== Timp1 (Metalloproteinase inhibitor 1) in Cricetulus griseus ==

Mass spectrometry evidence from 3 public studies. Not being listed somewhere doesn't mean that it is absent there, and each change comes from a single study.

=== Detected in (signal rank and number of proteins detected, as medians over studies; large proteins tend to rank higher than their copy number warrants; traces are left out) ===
* CHO-K1GS cells — rank 3000 of 4700 (1 study)

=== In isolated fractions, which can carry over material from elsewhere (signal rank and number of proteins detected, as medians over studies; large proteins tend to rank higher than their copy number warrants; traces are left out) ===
* CHO cells, culture medium — rank 50 of 1400 (1 study)

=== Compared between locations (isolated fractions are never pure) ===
* small extracellular vesicles vs microvesicles, logarithmic phase — Cricetulus griseus CHO-K1 cells — quantified only in EV log phase (n=2)
* small extracellular vesicles vs microvesicles, late death phase — Cricetulus griseus CHO-K1 cells — quantified only in EV late death (n=2)